## Caenorhabditis elegans lin-28 (Protein lin-28)

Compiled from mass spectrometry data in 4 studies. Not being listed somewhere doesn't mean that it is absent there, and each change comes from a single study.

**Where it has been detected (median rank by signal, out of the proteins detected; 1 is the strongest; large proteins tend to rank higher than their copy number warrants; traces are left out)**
- young adult; no. 2400 of 5400 (1 study)
- whole organism; no. 2600 of 5200 (2 studies, 2100 to 3200)

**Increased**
- day 5 vs day 1 of adulthood, wild type — whole adult C. elegans worms — 1.8x (n=4)
- metformin (100 mM) vs untreated, in wild-type worms — whole wild-type Caenorhabditis elegans worms grown on E. coli — 1.6x (n=3)

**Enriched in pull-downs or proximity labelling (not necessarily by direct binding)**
- UV-crosslinked vs non-crosslinked oligo(dT) capture, wild type — oligo(dT) pull-downs from young adult wild-type Caenorhabditis elegans worms — 6.8x (n=2)